# tadA (tRNA-specific adenosine deaminase), Escherichia coli

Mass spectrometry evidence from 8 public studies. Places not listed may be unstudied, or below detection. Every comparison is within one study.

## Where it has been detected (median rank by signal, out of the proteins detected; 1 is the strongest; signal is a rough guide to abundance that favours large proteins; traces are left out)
cultured cells  rank 1700 of 2500 (6 studies, 1300 to 1900)
cultured cells (Escherichia coli with Escherichia virus T7)  rank 1800 of 2700 (1 study)

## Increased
glucose plus casamino acids vs glucose only, strain LY177 — Escherichia coli cells grown in M9 minimal medium — 1.5x (n=3)

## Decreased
aerobic vs anaerobic growth, wild type — Escherichia coli K-12 MG1655 cells grown in MOPS glucose minimal medium — 5.1x (n=3)